# Zea mays PER2 Peroxidase 2

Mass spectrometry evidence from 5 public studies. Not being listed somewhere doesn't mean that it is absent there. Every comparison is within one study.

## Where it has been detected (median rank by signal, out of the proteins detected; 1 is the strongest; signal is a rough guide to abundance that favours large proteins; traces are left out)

- root | rank 220 of 990 (3 studies, 130 to 490)
- root (Zea mays with Herbaspirillum seropedicae) | rank 460 of 1000 (1 study)

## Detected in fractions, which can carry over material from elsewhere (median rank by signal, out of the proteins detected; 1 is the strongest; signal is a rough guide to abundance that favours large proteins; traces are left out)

- root apoplast, apoplastic fluid | rank 120 of 1200 (1 study)